**Glycine max PsbP domain-containing protein (LOC100789641)**

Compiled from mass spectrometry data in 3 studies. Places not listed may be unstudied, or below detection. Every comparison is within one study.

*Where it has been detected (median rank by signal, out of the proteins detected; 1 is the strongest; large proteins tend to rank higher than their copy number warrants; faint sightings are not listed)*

  leaf (Glycine max with Tetranychus urticae)	rank 300 of 840 (1 study)
  leaf	rank 2200 of 4000 (2 studies, 300 to 4100)
  root	rank 3600 of 5500 (1 study)